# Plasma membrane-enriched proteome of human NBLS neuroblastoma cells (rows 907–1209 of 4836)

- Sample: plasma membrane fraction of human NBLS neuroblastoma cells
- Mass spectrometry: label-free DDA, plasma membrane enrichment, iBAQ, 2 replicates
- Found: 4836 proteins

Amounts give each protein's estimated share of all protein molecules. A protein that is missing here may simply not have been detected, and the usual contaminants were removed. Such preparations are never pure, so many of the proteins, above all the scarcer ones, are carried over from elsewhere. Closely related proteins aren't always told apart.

rank	gene_name	accession	name	amount (ppm)	seen_in	annotated_in
907	HSD17B10	Q99714	3-hydroxyacyl-CoA dehydrogenase type-2	160	2/2	mitochondrion
908	CPNE1	Q99829	Copine-1	160	2/2	nucleus and cytoplasm
909	SLC38A9	Q8NBW4	Neutral amino acid transporter 9	160	2/2	lysosome and late endosome membrane
910	PSMB6	P28072	Proteasome subunit beta type-6	160	2/2	cytoplasm and nucleus
911	RUVBL2	Q9Y230	RuvB-like 2	160	2/2	nucleus and nucleoplasm
912	PRXL2A	Q9BRX8	Peroxiredoxin-like 2A	160	2/2	cytoplasm and secreted
913	TGOLN2	O43493	Trans-Golgi network integral membrane protein 2	160	2/2	cell membrane and Golgi
914	GOLIM4	O00461	Golgi integral membrane protein 4	160	2/2	Golgi and endosome membrane
915	RP2	O75695	Protein XRP2	160	2/2	cell membrane and cell projection
916	HMOX2	P30519	Heme oxygenase 2	160	2/2	microsome membrane and endoplasmic reticulum
917	CLN6	Q9NWW5	Ceroid-lipofuscinosis neuronal protein 6	160	2/2	endoplasmic reticulum
918	TPD52	P55327	Tumor protein D52	160	2/2	
919	SEZ6	Q53EL9	Seizure protein 6 homolog	160	2/2	cell membrane
920	AP1M1	Q9BXS5	AP-1 complex subunit mu-1	160	2/2	Golgi and cytoplasmic vesicle
921	ATP2B3	Q16720	Plasma membrane calcium-transporting ATPase 3	160	2/2	cell membrane and presynaptic cell membrane
922	GABARAP/GABARAPL1	O95166	Gamma-aminobutyric acid receptor-associated protein	160	2/2	cytoplasmic vesicle and autophagosome membrane
923	SLC38A1	Q9H2H9	Sodium-coupled neutral amino acid symporter 1	160	2/2	cell membrane
924	TOR1AIP2	Q8NFQ8	Torsin-1A-interacting protein 2	150	2/2	endoplasmic reticulum and nucleus
925	TAGLN3	Q9UI15	Transgelin-3	150	2/2	
926	YIPF2	Q9BWQ6	Protein YIPF2	150	2/2	Golgi and late endosome membrane
927	CLCN3	P51790	H(+)/Cl(-) exchange transporter 3	150	2/2	early endosome membrane and late endosome membrane
928	FAIM2	Q9BWQ8	Protein lifeguard 2	150	2/2	cell membrane and membrane raft
929	BRI3BP	Q8WY22	BRI3-binding protein	150	2/2	mitochondrion
930	NCLN	Q969V3	BOS complex subunit NCLN	150	2/2	endoplasmic reticulum
931	DHCR24	Q15392	Delta(24)-sterol reductase	150	2/2	endoplasmic reticulum and Golgi
932	IPO5	O00410	Importin-5	150	2/2	cytoplasm and nucleus
933	VPS28	Q9UK41	Vacuolar protein sorting-associated protein 28 homolog	150	2/2	cell membrane and late endosome membrane
934	HEXB	P07686	Beta-hexosaminidase subunit beta	150	2/2	lysosome and cytoplasmic vesicle
935	NPTN	Q9Y639	Neuroplastin	150	2/2	cell membrane and postsynaptic density
936	STMN2	Q93045	Stathmin-2	150	2/2	cytoplasm and perinuclear region
937	PRMT1	Q99873	Protein arginine N-methyltransferase 1	150	2/2	nucleus and nucleoplasm
938	VBP1	P61758	Prefoldin subunit 3	150	2/2	cytoplasm and nucleus
939	NCKAP1	Q9Y2A7	Nck-associated protein 1	150	2/2	cell membrane and cell projection
940	IGSF8	Q969P0	Immunoglobulin superfamily member 8	150	2/2	cell membrane
941	EIF3F	O00303	Eukaryotic translation initiation factor 3 subunit F	150	2/2	cytoplasm
942	VARS1	P26640	Valine--tRNA ligase	150	2/2	
943	MT-CO3	P00414	Cytochrome c oxidase subunit 3	150	2/2	mitochondrion
944	SLC35B2	Q8TB61	Adenosine 3'-phospho 5'-phosphosulfate transporter 1	150	2/2	Golgi
945	DBI	P07108	Acyl-CoA-binding protein	150	2/2	endoplasmic reticulum and Golgi
946	APP	P05067	Amyloid-beta precursor protein	150	2/2	cell membrane and membrane
947	KDELR1	P24390	ER lumen protein-retaining receptor 1	150	2/2	Golgi and cytoplasmic vesicle
948	NUDC	Q9Y266	Nuclear migration protein nudC	150	2/2	cytoplasm and cytoskeleton
949	PSME1	Q06323	Proteasome activator complex subunit 1	150	2/2	
950	CHMP1A	Q9HD42	Charged multivesicular body protein 1a	150	2/2	cytoplasm and endosome membrane
951	NDUFA8	P51970	NADH dehydrogenase [ubiquinone] 1 alpha subcomplex subunit 8	150	2/2	mitochondrion
952	PSMC6	P62333	26S proteasome regulatory subunit 10B	150	2/2	cytoplasm and nucleus
953	MTHFD1	P11586	C-1-tetrahydrofolate synthase, cytoplasmic	150	2/2	cytoplasm
954	ACLY	P53396	ATP-citrate synthase	150	2/2	cytoplasm and cytosol
955	VTA1	Q9NP79	Vacuolar protein sorting-associated protein VTA1 homolog	150	2/2	cytoplasm and endosome membrane
956	SVIP	Q8NHG7	Small VCP/p97-interacting protein	150	2/2	membrane and smooth endoplasmic reticulum membrane
957	MDK	P21741	Midkine	150	2/2	secreted
958	SLIRP	Q9GZT3	SRA stem-loop-interacting RNA-binding protein, mitochondrial	150	2/2	mitochondrion and nucleus
959	CYFIP1	Q7L576	Cytoplasmic FMR1-interacting protein 1	150	2/2	cytoplasm and perinuclear region
960	ATP5F1D	P30049	ATP synthase F(1) complex subunit delta, mitochondrial	150	2/2	mitochondrion
961	RBBP4	Q09028	Histone-binding protein RBBP4	150	2/2	nucleus and chromosome
962	PSME2	Q9UL46	Proteasome activator complex subunit 2	150	2/2	
963	IGF2	P01344	Insulin-like growth factor 2	140	2/2	secreted
964	AP2A2	O94973	AP-2 complex subunit alpha-2	140	2/2	cell membrane and membrane
965	MGAT2	Q10469	Alpha-1,6-mannosyl-glycoprotein 2-beta-N-acetylglucosaminyltransferase	140	2/2	Golgi
966	XPR1	Q9UBH6	Solute carrier family 53 member 1	140	2/2	cell membrane
967	PSME3	P61289	Proteasome activator complex subunit 3	140	2/2	nucleus and cytoplasm
968	XPO1	O14980	Exportin-1	140	2/2	cytoplasm and nucleus
969	VPS29	Q9UBQ0	Vacuolar protein sorting-associated protein 29	140	2/2	cytoplasm and membrane
970	ARPC5L	Q9BPX5	Actin-related protein 2/3 complex subunit 5-like protein	140	2/2	cytoplasm and cytoskeleton
971	PSMB1	P20618	Proteasome subunit beta type-1	140	2/2	cytoplasm and nucleus
972	PRKACA	P17612	cAMP-dependent protein kinase catalytic subunit alpha	140	2/2	cytoplasm and cell membrane
973	DLG1	Q12959	Disks large homolog 1	140	2/2	cell membrane and basolateral cell membrane
974	NEFM	P07197	Neurofilament medium polypeptide	140	2/2	cytoplasm and cytoskeleton
975	SDC1	P18827	Syndecan-1	140	2/2	membrane and secreted
976	PSMA1	P25786	Proteasome subunit alpha type-1	140	2/2	cytoplasm and nucleus
977	GOLM2	Q6P4E1	Protein GOLM2	140	2/2	membrane
978	SPRYD7	Q5W111	SPRY domain-containing protein 7	140	2/2	
979	ARPC1B	O15143	Actin-related protein 2/3 complex subunit 1B	140	2/2	cytoplasm and cytoskeleton
980	CDS2	O95674	Phosphatidate cytidylyltransferase 2	140	2/2	endoplasmic reticulum
981	PLEKHA6	Q9Y2H5	Pleckstrin homology domain-containing family A member 6	140	2/2	
982	SND1	Q7KZF4	Staphylococcal nuclease domain-containing protein 1	140	2/2	cytoplasm and nucleus
983	YES1	P07947	Tyrosine-protein kinase Yes	140	2/2	cell membrane and cytoplasm
984	ANTXR2	P58335	Anthrax toxin receptor 2	140	2/2	cell membrane and endoplasmic reticulum
985	AIP	O00170	AH receptor-interacting protein	140	2/2	cytoplasm
986	SLC18A3	Q16572	Vesicular acetylcholine transporter	140	2/2	cytoplasmic vesicle and secretory vesicle
987	CTTN	Q14247	Src substrate cortactin	140	2/2	cytoplasm and cytoskeleton
988	NAGA	P17050	Alpha-N-acetylgalactosaminidase	140	2/2	lysosome
989	CD63	P08962	CD63 antigen	140	2/2	cell membrane and lysosome
990	STUB1	Q9UNE7	E3 ubiquitin-protein ligase CHIP	140	2/2	cytoplasm and nucleus
991	CLIC4	Q9Y696	Chloride intracellular channel protein 4	140	2/2	cytoplasm and cytoskeleton
992	ASS1	P00966	Argininosuccinate synthase	140	2/2	cytoplasm and cytosol
993	HADHA	P40939	Trifunctional enzyme subunit alpha, mitochondrial	140	2/2	mitochondrion
994	BLOC1S1	P78537	Biogenesis of lysosome-related organelles complex 1 subunit 1	140	2/2	mitochondrion and cytoplasm
995	LEPROTL1	O95214	Leptin receptor overlapping transcript-like 1	140	2/2	membrane
996	SLC12A9	Q9BXP2	Solute carrier family 12 member 9	140	2/2	cell membrane and lysosome
997	CHCHD3	Q9NX63	MICOS complex subunit MIC19	140	2/2	mitochondrion and cytoplasm
998	MAP4	P27816	Microtubule-associated protein 4	140	2/2	cytoplasm and cytoskeleton
999	GTF2I	P78347	General transcription factor II-I	140	2/2	cytoplasm and nucleus
1000	USP5	P45974	Ubiquitin carboxyl-terminal hydrolase 5	140	2/2	cytoplasm and stress granule
1001	SLC25A5	P05141	ADP/ATP translocase 2	140	2/2	mitochondrion and membrane
1002	PSMC5	P62195	26S proteasome regulatory subunit 8	140	2/2	cytoplasm and nucleus
1003	GLMP	Q8WWB7	Glycosylated lysosomal membrane protein	140	2/2	lysosome
1004	ATP6V0A2	Q9Y487	V-type proton ATPase 116 kDa subunit a 2	140	2/2	cell membrane and endosome membrane
1005	NEGR1	Q7Z3B1	Neuronal growth regulator 1	130	2/2	cell membrane
1006	AKR1B1	P15121	Aldo-keto reductase family 1 member B1	130	2/2	cytoplasm
1007	PLOD3	O60568	Multifunctional procollagen lysine hydroxylase and glycosyltransferase LH3	130	2/2	rough endoplasmic reticulum and endoplasmic reticulum
1008	TMOD3	Q9NYL9	Tropomodulin-3	130	2/2	cytoplasm and cytoskeleton
1009	SST	P61278	Somatostatin	130	2/2	secreted
1010	THSD7A	Q9UPZ6	Thrombospondin type-1 domain-containing protein 7A	130	2/2	cell membrane and cell projection
1011	ABI1	Q8IZP0	Abl interactor 1	130	2/2	cytoplasm and nucleus
1012	PIN1	Q13526	Peptidyl-prolyl cis-trans isomerase NIMA-interacting 1	130	2/2	nucleus and cytoplasm
1013	GARS1	P41250	Glycine--tRNA ligase	130	2/2	cytoplasm and cell projection
1014	RAB33A	Q14088	Ras-related protein Rab-33A	130	2/2	cell membrane
1015	PACC1	Q9H813	Proton-activated chloride channel	130	2/2	cell membrane
1016	PLSCR3	Q9NRY6	Phospholipid scramblase 3	130	2/2	mitochondrion and nucleus
1017	PSAT1	Q9Y617	Phosphoserine aminotransferase	130	2/2	
1018	ACTN1	P12814	Alpha-actinin-1	130	2/2	cytoplasm and cytoskeleton
1019	SFXN3	Q9BWM7	Sideroflexin-3	130	2/2	mitochondrion
1020	CSNK1G3	Q9Y6M4	Casein kinase I isoform gamma-3	130	2/2	cytoplasm
1021	PAFAH1B2	P68402	Platelet-activating factor acetylhydrolase IB subunit alpha2	130	2/2	cytoplasm
1022	NECTIN1	Q15223	Nectin-1	130	2/2	cell membrane and cell junction
1023	SLC7A14	Q8TBB6	Solute carrier family 7 member 14	130	2/2	lysosome
1024	ELOVL1	Q9BW60	Very long chain fatty acid elongase 1	130	2/2	endoplasmic reticulum
1025	ELOB	Q15370	Elongin-B	130	2/2	nucleus
1026	ALYREF	Q86V81	THO complex subunit 4	130	2/2	nucleus and cytoplasm
1027	RRAS	P10301	Ras-related protein R-Ras	130	2/2	cell membrane
1028	MICOS10	Q5TGZ0	MICOS complex subunit MIC10	130	2/2	mitochondrion
1029	ABI2	Q9NYB9	Abl interactor 2	130	2/2	cytoplasm and nucleus
1030	LDAH	Q9H6V9	Lipid droplet-associated hydrolase	130	2/2	lipid droplet and endoplasmic reticulum
1031	SCRN1	Q12765	Secernin-1	130	2/2	cytoplasm
1032	EPB41L1	Q9H4G0	Band 4.1-like protein 1	130	2/2	cytoplasm and cytoskeleton
1033	CALD1	Q05682	Caldesmon	130	2/2	cytoplasm and cytoskeleton
1034	COPE	O14579	Coatomer subunit epsilon	130	2/2	cytoplasm and Golgi
1035	SCPEP1	Q9HB40	Retinoid-inducible serine carboxypeptidase	130	2/2	secreted
1036	CXADR	P78310	Coxsackievirus and adenovirus receptor	130	2/2	cell membrane and basolateral cell membrane
1037	MCOLN1	Q9GZU1	Mucolipin-1	130	2/2	late endosome membrane and lysosome
1038	PFDN2	Q9UHV9	Prefoldin subunit 2	130	2/2	nucleus and cytoplasm
1039	TMX1	Q9H3N1	Thioredoxin-related transmembrane protein 1	130	2/2	endoplasmic reticulum and mitochondrion
1040	KLC1	Q07866	Kinesin light chain 1	130	2/2	cell projection and growth cone
1041	QPCT	Q16769	Glutaminyl-peptide cyclotransferase	130	2/2	secreted
1042	SAE1	Q9UBE0	SUMO-activating enzyme subunit 1	130	2/2	nucleus
1043	SELENOI	Q9C0D9	Ethanolaminephosphotransferase 1	130	2/2	endoplasmic reticulum
1044	PGAM5	Q96HS1	Serine/threonine-protein phosphatase PGAM5, mitochondrial	130	2/2	mitochondrion
1045	LSM5	Q9Y4Y9	U6 snRNA-associated Sm-like protein LSm5	130	2/2	nucleus
1046	CBR1	P16152	Carbonyl reductase [NADPH] 1	130	2/2	cytoplasm
1047	LRRC8A	Q8IWT6	Volume-regulated anion channel subunit LRRC8A	130	2/2	cell membrane and lysosome
1048	CRABP2	P29373	Cellular retinoic acid-binding protein 2	120	2/2	cytoplasm and endoplasmic reticulum
1049	IST1	P53990	IST1 homolog	120	2/2	cytoplasmic vesicle and cytoplasm
1050	TSG101	Q99816	Tumor susceptibility gene 101 protein	120	2/2	cytoplasm and early endosome membrane
1051	DRAM2	Q6UX65	DNA damage-regulated autophagy modulator protein 2	120	2/2	lysosome and photoreceptor inner segment
1052	EMC1	Q8N766	ER membrane protein complex subunit 1	120	2/2	endoplasmic reticulum
1053	STARD3	Q14849	StAR-related lipid transfer protein 3	120	2/2	late endosome membrane
1054	ILF3	Q12906	Interleukin enhancer-binding factor 3	120	2/2	nucleus and nucleolus
1055	SNX3	O60493	Sorting nexin-3	120	2/2	early endosome and cytoplasmic vesicle
1056	BET1	O15155	BET1 homolog	120	2/2	endoplasmic reticulum and Golgi
1057	ITM2B	Q9Y287	Integral membrane protein 2B	120	2/2	Golgi and cell membrane
1058	PPP1R14B	Q96C90	Protein phosphatase 1 regulatory subunit 14B	120	2/2	cytoplasm
1059	MANEAL	Q5VSG8	Glycoprotein endo-alpha-1,2-mannosidase-like protein	120	2/2	Golgi
1060	PALS2	Q9NZW5	Protein PALS2	120	2/2	membrane
1061	PDCD6	O75340	Programmed cell death protein 6	120	2/2	endoplasmic reticulum and cytoplasmic vesicle
1062	ERGIC3	Q9Y282	Endoplasmic reticulum-Golgi intermediate compartment protein 3	120	2/2	endoplasmic reticulum and Golgi
1063	SMIM13	P0DJ93	Small integral membrane protein 13	120	2/2	membrane
1064	SLC16A3	O15427	Monocarboxylate transporter 4	120	2/2	cell membrane and basolateral cell membrane
1065	ALDH7A1	P49419	Alpha-aminoadipic semialdehyde dehydrogenase	120	2/2	cytoplasm and cytosol
1066	AKR1A1	P14550	Aldo-keto reductase family 1 member A1	120	2/2	cytoplasm and cytosol
1067	STT3B	Q8TCJ2	Dolichyl-diphosphooligosaccharide--protein glycosyltransferase subunit STT3B	120	2/2	endoplasmic reticulum
1068	HIGD2A	Q9BW72	HIG1 domain family member 2A, mitochondrial	120	2/2	mitochondrion
1069	GAMT	Q14353	Guanidinoacetate N-methyltransferase	120	2/2	
1070	PCOLCE	Q15113	Procollagen C-endopeptidase enhancer 1	120	2/2	secreted
1071	NEDD8	Q15843	Ubiquitin-like protein NEDD8	120	2/2	nucleus
1072	PIGU	Q9H490	GPI-anchor transamidase component PIGU	120	2/2	endoplasmic reticulum
1073	ATG9A	Q7Z3C6	Autophagy-related protein 9A	120	2/2	preautophagosomal structure membrane and cytoplasmic vesicle
1074	TIPRL	O75663	TIP41-like protein	120	2/2	cytoplasm
1075	MPP2	Q14168	MAGUK p55 subfamily member 2	120	2/2	cytoplasm and cytoskeleton
1076	HARS1	P12081	Histidine--tRNA ligase, cytoplasmic	120	2/2	cytoplasm
1077	EPN1	Q9Y6I3	Epsin-1	120	2/2	cytoplasm and cell membrane
1078	G6PD	P11413	Glucose-6-phosphate 1-dehydrogenase	120	2/2	cytoplasm and cytosol
1079	H1-0	P07305	Histone H1.0	120	2/2	nucleus and chromosome
1080	OCIAD1	Q9NX40	OCIA domain-containing protein 1	120	2/2	endosome
1081	RTCB	Q9Y3I0	RNA-splicing ligase RtcB homolog	120	2/2	nucleus and cytoplasm
1082	DDX5	P17844	Probable ATP-dependent RNA helicase DDX5	120	2/2	nucleus and nucleolus
1083	PRKDC	P78527	DNA-dependent protein kinase catalytic subunit	120	2/2	nucleus and nucleolus
1084	SORT1	Q99523	Sortilin	120	2/2	Golgi and endosome membrane
1085	FAM20B	O75063	Glycosaminoglycan xylosylkinase	120	2/2	Golgi
1086	UBQLN1	Q9UMX0	Ubiquilin-1	120	2/2	cytoplasm and nucleus
1087	STK11IP	Q8N1F8	Serine/threonine-protein kinase 11-interacting protein	120	2/2	cytoplasm
1088	LIPA	P38571	Lysosomal acid lipase/cholesteryl ester hydrolase	120	2/2	lysosome
1089	DBNL	Q9UJU6	Drebrin-like protein	120	2/2	cytoplasm and cytoskeleton
1090	TMEM50A	O95807	Transmembrane protein 50A	120	2/2	membrane
1091	ADH5	P11766	Alcohol dehydrogenase class-3	120	2/2	cytoplasm
1092	SYNCRIP	O60506	Heterogeneous nuclear ribonucleoprotein Q	120	2/2	cytoplasm and microsome
1093	ORMDL3	Q8N138	ORM1-like protein 3	120	2/2	endoplasmic reticulum
1094	RAB4A	P20338	Ras-related protein Rab-4A	120	2/2	membrane and cytoplasm
1095	NCAM2	O15394	Neural cell adhesion molecule 2	120	2/2	cell membrane
1096	SPRED2	Q7Z698	Sprouty-related, EVH1 domain-containing protein 2	120	2/2	cell membrane and cytoplasmic vesicle
1097	KIF5C	O60282	Kinesin heavy chain isoform 5C	120	2/2	cytoplasm and cytoskeleton
1098	SLC25A13	Q9UJS0	Electrogenic aspartate/glutamate antiporter SLC25A13, mitochondrial	120	2/2	mitochondrion
1099	NDUFB4	O95168	NADH dehydrogenase [ubiquinone] 1 beta subcomplex subunit 4	120	2/2	mitochondrion
1100	ATL3	Q6DD88	Atlastin-3	120	2/2	endoplasmic reticulum
1101	PSMC3	P17980	26S proteasome regulatory subunit 6A	110	2/2	cytoplasm and nucleus
1102	AARS1	P49588	Alanine--tRNA ligase, cytoplasmic	110	2/2	cytoplasm and nucleus
1103	SYT11	Q9BT88	Synaptotagmin-11	110	2/2	cytoplasmic vesicle membrane and perikaryon
1104	ARPC1A	Q92747	Actin-related protein 2/3 complex subunit 1A	110	2/2	cytoplasm and cytoskeleton
1105	CYP51A1	Q16850	Lanosterol 14-alpha demethylase	110	2/2	endoplasmic reticulum and microsome membrane
1106	IGF1R	P08069	Insulin-like growth factor 1 receptor	110	2/2	cell membrane
1107	HNRNPR	O43390	Heterogeneous nuclear ribonucleoprotein R	110	2/2	nucleus and microsome
1108	FHL1	Q13642	Four and a half LIM domains protein 1	110	2/2	cytoplasm and nucleus
1109	MARVELD1	Q9BSK0	MARVEL domain-containing protein 1	110	2/2	cell membrane and cytoplasm
1110	ORMDL1	Q9P0S3	ORM1-like protein 1	110	2/2	endoplasmic reticulum
1111	TMIGD2	Q96BF3	Transmembrane and immunoglobulin domain-containing protein 2	110	2/2	cell membrane
1112	CSRP1	P21291	Cysteine and glycine-rich protein 1	110	2/2	nucleus
1113	YKT6	O15498	Synaptobrevin homolog YKT6	110	2/2	cytoplasm and cytosol
1114	H2AZ2/H2AZ1	Q71UI9	Histone H2A.V	110	2/2	nucleus and chromosome
1115	PSMA2	P25787	Proteasome subunit alpha type-2	110	2/2	cytoplasm and nucleus
1116	BPNT2	Q9NX62	Golgi-resident adenosine 3',5'-bisphosphate 3'-phosphatase	110	2/2	Golgi
1117	BAX	Q07812	Apoptosis regulator BAX	110	2/2	mitochondrion and cytoplasm
1118	NDUFA10	O95299	NADH dehydrogenase [ubiquinone] 1 alpha subcomplex subunit 10, mitochondrial	110	2/2	mitochondrion
1119	SPTBN2	O15020	Spectrin beta chain, non-erythrocytic 2	110	2/2	cytoplasm and cytoskeleton
1120	UBA2	Q9UBT2	SUMO-activating enzyme subunit 2	110	2/2	cytoplasm and nucleus
1121	VTI1A	Q96AJ9	Vesicle transport through interaction with t-SNAREs homolog 1A	110	2/2	cytoplasmic vesicle and Golgi
1122	NDUFB1	O75438	NADH dehydrogenase [ubiquinone] 1 beta subcomplex subunit 1	110	1/2	mitochondrion
1123	HNRNPA0	Q13151	Heterogeneous nuclear ribonucleoprotein A0	110	2/2	nucleus
1124	FAM3C	Q92520	Protein FAM3C	110	2/2	secreted and cytoplasmic vesicle
1125	PAM	P19021	Peptidyl-glycine alpha-amidating monooxygenase	110	2/2	cytoplasmic vesicle and secretory vesicle membrane
1126	LHFPL2	Q6ZUX7	LHFPL tetraspan subfamily member 2 protein	110	2/2	membrane
1127	EIF3K	Q9UBQ5	Eukaryotic translation initiation factor 3 subunit K	110	2/2	nucleus and cytoplasm
1128	YIF1A	O95070	Protein YIF1A	110	2/2	endoplasmic reticulum and Golgi
1129	NIPSNAP1	Q9BPW8	Protein NipSnap homolog 1	110	2/2	mitochondrion
1130	FYN	P06241	Tyrosine-protein kinase Fyn	110	2/2	cytoplasm and nucleus
1131	ASAH1	Q13510	Acid ceramidase	110	2/2	lysosome and secreted
1132	SNTB2	Q13425	Beta-2-syntrophin	110	2/2	membrane and cytoplasmic vesicle
1133	KIDINS220	Q9ULH0	Kinase D-interacting substrate of 220 kDa	110	2/2	membrane and late endosome
1134	ARL6IP1	Q15041	ADP-ribosylation factor-like protein 6-interacting protein 1	110	2/2	endomembrane system and endoplasmic reticulum
1135	LRRC8C	Q8TDW0	Volume-regulated anion channel subunit LRRC8C	110	2/2	cell membrane and endoplasmic reticulum
1136	TPI1	P60174	Triosephosphate isomerase	110	2/2	cytoplasm
1137	ABHD12	Q8N2K0	Lysophosphatidylserine lipase ABHD12	110	2/2	endoplasmic reticulum
1138	SHOC2	Q9UQ13	Leucine-rich repeat protein SHOC-2	110	2/2	cytoplasm and nucleus
1139	FUT8	Q9BYC5	Alpha-(1,6)-fucosyltransferase	110	2/2	Golgi
1140	ANP32B	Q92688	Acidic leucine-rich nuclear phosphoprotein 32 family member B	110	2/2	nucleus and cytoplasm
1141	MFSD12	Q6NUT3	Major facilitator superfamily domain-containing protein 12	110	2/2	melanosome membrane and lysosome
1142	NDUFA4	O00483	Cytochrome c oxidase subunit NDUFA4	110	2/2	mitochondrion
1143	PIGS	Q96S52	GPI-anchor transamidase component PIGS	110	2/2	endoplasmic reticulum
1144	ENTREP3	P81408	Protein ENTREP3	110	2/2	membrane
1145	CHMP5	Q9NZZ3	Charged multivesicular body protein 5	110	2/2	cytoplasm and cytosol
1146	ATP11C	Q8NB49	Phospholipid-transporting ATPase IG	110	2/2	cell membrane and endoplasmic reticulum
1147	KARS1	Q15046	Lysine--tRNA ligase	110	2/2	cytoplasm and cytosol
1148	ARPC5	O15511	Actin-related protein 2/3 complex subunit 5	110	2/2	cytoplasm and cytoskeleton
1149	PSMC2	P35998	26S proteasome regulatory subunit 7	110	2/2	cytoplasm
1150	EIF1	P41567	Eukaryotic translation initiation factor 1	110	2/2	cytoplasm
1151	DYNC1LI2	O43237	Cytoplasmic dynein 1 light intermediate chain 2	110	2/2	cytoplasm and cytoskeleton
1152	CSE1L	P55060	Exportin-2	110	2/2	cytoplasm and nucleus
1153	PSMA3	P25788	Proteasome subunit alpha type-3	110	2/2	cytoplasm and nucleus
1154	ANTXR1	Q9H6X2	Anthrax toxin receptor 1	110	2/2	cell membrane and cell projection
1155	PLOD1	Q02809	Procollagen-lysine,2-oxoglutarate 5-dioxygenase 1	110	2/2	rough endoplasmic reticulum membrane
1156	PPM1G	O15355	Protein phosphatase 1G	110	2/2	cytoplasm and membrane
1157	CHCHD2/CHCHD2P9	Q9Y6H1	Coiled-coil-helix-coiled-coil-helix domain-containing protein 2	110	2/2	nucleus and mitochondrion
1158	FDFT1	P37268	Squalene synthase	110	2/2	endoplasmic reticulum
1159	BTN2A1	Q7KYR7	Butyrophilin subfamily 2 member A1	110	2/2	membrane
1160	PPP3CA	Q08209	Protein phosphatase 3 catalytic subunit alpha	110	2/2	cytoplasm and cell membrane
1161	CLPTM1	O96005	Putative lipid scramblase CLPTM1	100	2/2	membrane
1162	RAB27A	P51159	Ras-related protein Rab-27A	100	2/2	membrane and melanosome
1163	SYPL1	Q16563	Synaptophysin-like protein 1	100	2/2	cytoplasmic vesicle membrane and melanosome
1164	CPT1A	P50416	Carnitine O-palmitoyltransferase 1, liver isoform	100	2/2	mitochondrion
1165	TLN1	Q9Y490	Talin-1	100	2/2	cell projection and ruffle membrane
1166	CS	O75390	Citrate synthase, mitochondrial	100	2/2	mitochondrion
1167	RPS15A	P62244	Small ribosomal subunit protein uS8	100	2/2	cytoplasm and nucleus
1168	FMNL2	Q96PY5	Formin-like protein 2	100	2/2	cytoplasm
1169	STX7	O15400	Syntaxin-7	100	2/2	early endosome membrane
1170	PRPF19	Q9UMS4	Pre-mRNA-processing factor 19	100	2/2	nucleus and nucleoplasm
1171	PSMA6	P60900	Proteasome subunit alpha type-6	100	2/2	cytoplasm and nucleus
1172	HEXA	P06865	Beta-hexosaminidase subunit alpha	100	2/2	lysosome
1173	NPDC1	Q9NQX5	Neural proliferation differentiation and control protein 1	100	2/2	membrane
1174	SH3GL1	Q99961	Endophilin-A2	100	2/2	cytoplasm and early endosome membrane
1175	DNAJA2	O60884	DnaJ homolog subfamily A member 2	100	2/2	membrane
1176	TMX3	Q96JJ7	Protein disulfide-isomerase TMX3	100	2/2	endoplasmic reticulum
1177	C1orf21	Q9H246	Uncharacterized protein C1orf21	100	2/2	
1178	SEZ6L	Q9BYH1	Seizure 6-like protein	100	2/2	endoplasmic reticulum
1179	SH3BGRL2	Q9UJC5	SH3 domain-binding glutamic acid-rich-like protein 2	100	2/2	nucleus
1180	NOMO1	Q15155	BOS complex subunit NOMO1	100	2/2	endoplasmic reticulum
1181	ITFG1	Q8TB96	T-cell immunomodulatory protein	100	2/2	secreted and membrane
1182	MYL3/MYL1	P08590	Myosin light chain 3	100	2/2	
1183	PCMT1	P22061	Protein-L-isoaspartate(D-aspartate) O-methyltransferase	100	2/2	cytoplasm and cytosol
1184	SLC11A2	P49281	Natural resistance-associated macrophage protein 2	100	2/2	early endosome membrane and apical cell membrane
1185	LSM2	Q9Y333	U6 snRNA-associated Sm-like protein LSm2	100	2/2	nucleus
1186	TOMM6	Q96B49	Mitochondrial import receptor subunit TOM6 homolog	100	2/2	mitochondrion
1187	NDUFS4	O43181	NADH dehydrogenase [ubiquinone] iron-sulfur protein 4, mitochondrial	100	2/2	mitochondrion
1188	PSMB2	P49721	Proteasome subunit beta type-2	100	2/2	cytoplasm and nucleus
1189	GSTO1	P78417	Glutathione S-transferase omega-1	100	2/2	cytoplasm and cytosol
1190	CFL2	Q9Y281	Cofilin-2	100	2/2	nucleus and cytoplasm
1191	SEPTIN11	Q9NVA2	Septin-11	100	2/2	cytoplasm and cytoskeleton
1192	SYNGR1	O43759	Synaptogyrin-1	100	2/2	cytoplasmic vesicle and secretory vesicle
1193	CNN3	Q15417	Calponin-3	99	2/2	
1194	GET3	O43681	ATPase GET3	99	2/2	cytoplasm and endoplasmic reticulum
1195	ZC3HAV1L	Q96H79	Zinc finger CCCH-type antiviral protein 1-like	99	2/2	
1196	FLVCR1	Q9Y5Y0	Choline/ethanolamine transporter FLVCR1	99	2/2	cell membrane and mitochondrion
1197	RPA3	P35244	Replication protein A 14 kDa subunit	99	2/2	nucleus
1198	CPLX2	Q6PUV4	Complexin-2	99	2/2	cytoplasm and cytosol
1199	SRI	P30626	Sorcin	99	2/2	cytoplasm and sarcoplasmic reticulum membrane
1200	MARS1	P56192	Methionine--tRNA ligase, cytoplasmic	99	2/2	cytoplasm and cytosol
1201	EMC7	Q9NPA0	Endoplasmic reticulum membrane protein complex subunit 7	98	2/2	endoplasmic reticulum
1202	TBL2	Q9Y4P3	Transducin beta-like protein 2	98	2/2	
1203	SLC39A3	Q9BRY0	Zinc transporter ZIP3	98	2/2	cell membrane and apical cell membrane
1204	PAK2	Q13177	Serine/threonine-protein kinase PAK 2	98	2/2	cytoplasm and nucleus
1205	STRAP	Q9Y3F4	Serine-threonine kinase receptor-associated protein	98	2/2	cytoplasm and nucleus
1206	PPP1CC	P36873	Serine/threonine-protein phosphatase PP1-gamma catalytic subunit	98	2/2	cytoplasm and nucleus
1207	RPS16	P62249	Small ribosomal subunit protein uS9	98	2/2	cytoplasm and nucleus
1208	EPRS1	P07814	Bifunctional glutamate/proline--tRNA ligase	97	2/2	cytoplasm and cytosol
1209	SLC20A2	Q08357	Sodium-dependent phosphate transporter 2	97	2/2	cell membrane and apical cell membrane